## CELE_W07E6.2 (NLE domain-containing protein) in Caenorhabditis elegans

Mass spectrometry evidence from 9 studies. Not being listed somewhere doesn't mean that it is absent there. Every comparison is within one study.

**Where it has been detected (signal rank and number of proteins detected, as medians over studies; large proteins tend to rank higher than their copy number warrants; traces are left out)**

- gonad | rank 880 of 2500 (1 study)
- adult worm | rank 1200 of 2100 (1 study)
- young adult | rank 2000 of 5200 (2 studies, 1100 to 2900)
- whole animal | rank 2500 of 6000 (1 study)
- larva | rank 1900 of 3300 (1 study)
- whole body | rank 2800 of 5100 (3 studies, 2000 to 3000)

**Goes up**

- ncl-1 RNAi vs control RNAi at adult day 2 [whole adult Caenorhabditis elegans worms fed E. coli HT115]: 1.6× (n=5)

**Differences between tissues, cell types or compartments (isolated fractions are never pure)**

- gonad vs intestine, single-worm tissue [Caenorhabditis elegans]: 17× higher (n=6)
- gonad vs intestine, tissue pooled from five worms [Caenorhabditis elegans]: 12× higher (n=4)